Beta-chimaerin (CHN2) in Homo sapiens

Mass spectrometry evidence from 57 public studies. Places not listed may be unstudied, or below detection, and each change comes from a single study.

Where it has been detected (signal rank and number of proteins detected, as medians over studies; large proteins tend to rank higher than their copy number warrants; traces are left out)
- Ewing sarcoma cells  #1500 of 7300 (1 study)
- AGS cells  #1600 of 5200 (2 studies, 1300 to 1900)
- cerebellum  #1600 of 3700 (5 studies, 1000 to 2500)
- iPSC-derived cortical neurons  #1800 of 4600 (1 study)
- VCaP cells  #2300 of 7100 (1 study)
- medulloblastoma  #3100 of 8200 (1 study)
- medulloblastoma tumor  #3100 of 8300 (1 study)
- cortical organoids  #2700 of 6100 (1 study)
- K029A cells  #3000 of 6600 (1 study)
- TT cells  #3500 of 8100 (1 study)
- prefrontal cortex  #3600 of 8500 (1 study)
- white matter  #3400 of 6900 (1 study)
- liver  #3300 of 6100 (3 studies, 2700 to 4200)
- prostate cancer organoids  #3600 of 7100 (1 study)
- liver spheroids  #3300 of 5900 (1 study)
- hepatocytes  #2800 of 4100 (1 study)
- iPSC-derived macrophages  #4300 of 9100 (1 study)
- hippocampus  #3100 of 4700 (2 studies, 2900 to 3400)
- cerebral cortex  #3400 of 5600 (1 study)
- intestinal organoid monolayers (Homo sapiens with microbial community)  #3600 of 6300 (1 study)
- iPSC-derived neurons  #4000 of 7400 (2 studies, 2700 to 5200)
- induced neurons  #4100 of 8000 (2 studies, 3800 to 4500)
- exocrine pancreas  #3900 of 6700 (1 study)
- KCNR cells  #4600 of 8700 (1 study)
- CA1 region of hippocampus  #3700 of 5300 (1 study)
- cerebral organoids  #4500 of 7800 (1 study)
- SW620 cells  #4800 of 7900 (1 study)
- HepG2 cells  #4700 of 7200 (2 studies, 4300 to 5200)
- AsPC-1 cells  #4600 of 6700 (1 study)
- JJN-3 cells  #5300 of 8400 (1 study)
- SK-MEL-28 cells  #6400 of 11000 (1 study)
- HEK293 cells  #6600 of 11000 (1 study)
- iPSC-derived neural cells  #5800 of 8300 (1 study)
- MAST109 cells  #6000 of 8700 (1 study)

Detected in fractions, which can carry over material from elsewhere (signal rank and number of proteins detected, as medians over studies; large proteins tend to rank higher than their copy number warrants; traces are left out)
- angular gyrus, sarkosyl-insoluble fraction  #1100 of 7500 (1 study)

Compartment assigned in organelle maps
- cytosol  iNeurons

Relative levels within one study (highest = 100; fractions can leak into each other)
- HCC1569 cells 100, SK-BR-3 cells 39, HCC1187 cells 33, HCC1937 cells 29, down to MCF7 cells 24
- SUM185PE cells 100, MDA-MB-453 cells 14, HCC1599 cells 14, HCC2157 cells 14, down to BT-549 cells 11
- SK-MEL-1 cells 100, RPMI-7951 cells 10, SK-MEL-3 cells 9, A375 cells 9, down to SH-4 cells 3
- MHH-CALL-4 cells 100, Kasumi-10 cells 85, TMD5 cells 80, SUP-B15 cells 71, down to REH cells 4
- TT cells 100

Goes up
- cortical organoids (IDMA medium) vs undifferentiated iPSCs — 10-week cortical organoids differentiated from human induced pluripotent stem cells vs human induced pluripotent stem cells (UCLiOO017-A-1 line) — quantified only in IDMA organoid (n=3)
- cortical organoids (BrainPhys medium) vs undifferentiated iPSCs — 10-week cortical organoids differentiated from human induced pluripotent stem cells vs human induced pluripotent stem cells (UCLiOO017-A-1 line) — quantified only in BrainPhys organoid (n=3)
- 14 days of differentiation (PBS) vs undifferentiated — human neural stem cells differentiated in culture for 14 days vs human neural stem cells in culture — quantified only in PBS (n=3)
- embryoid body differentiation vs undifferentiated stem cells — embryoid bodies differentiated from human HS980 embryonic stem cells vs human HS980 embryonic stem cells — 3.2× (n=3)
- day 1 vs day 0 of neuronal differentiation — H9 human embryonic stem cells differentiating into induced neurons by NGN2 induction — 1.9× (n=2)
- day 2 vs day 0 of neuronal differentiation — H9 human embryonic stem cells differentiating into induced neurons by NGN2 induction — 3.6× (n=2)
- day 4 vs day 0 of neuronal differentiation — H9 human embryonic stem cells differentiating into induced neurons by NGN2 induction — 6.5× (n=2)
- day 6 vs day 0 of neuronal differentiation — H9 human embryonic stem cells differentiating into induced neurons by NGN2 induction — 16× (n=2); this study has 3 more such comparisons
- day 60 vs day 5 of maturation, cTnC D65A mutant — human iPSC-derived cardiomyocytes — 7× (n=3)
- day 17 of differentiation vs day 0 — human induced pluripotent stem cells differentiated into keratinocytes in culture — quantified only in Day 17 (n=5)
- passage 0 vs day 17 of differentiation — human induced pluripotent stem cells differentiated into keratinocytes in culture — 2.1× (n=5)
- day 15 of differentiation vs day 0, wild type — human LUHMES cells differentiated towards neurons in culture — quantified only in WT day 15 (n=3)
- large cell neuroendocrine carcinoma vs adenocarcinoma — early-stage non-small cell lung cancer tumours — 1.9× (n=10)
- differentiation for 10 days vs undifferentiated, wild type — human SH-SY5Y neuroblastoma cells — 1.5× (n=3)
- SW620 vs SW480 cells — human SW620 colorectal adenocarcinoma cells vs human SW480 colorectal adenocarcinoma cells — 2.3× (n=3)
- day 90 vs day 60 — intact dorsal forebrain-enriched telencephalic organoids grown from human H9 embryonic stem cells — 1.6× (n=3)

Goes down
- Torin vs untreated, in quintuple ER-phagy receptor knockout — day-12 induced neurons derived from human H9 embryonic stem cells — 1.5× (n=3)
- chronic BRAF-inhibitor resistant vs parental, both DMSO-treated — human K029A melanoma cells — 16× (n=3)
- lymphocyte-rich hepatocellular carcinoma vs adjacent normal tissue — formalin-fixed paraffin-embedded liver tissue from patients with hepatocellular carcinoma — 2.6× (n=13)

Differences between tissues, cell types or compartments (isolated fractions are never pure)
- nucleus vs cytosol, resting cells — Homo sapiens CD4+ T cells — 2.5× lower (n=3)
- membrane/organelle fraction vs cytosol, resting cells — Homo sapiens CD4+ T cells — 1.6× lower (n=3)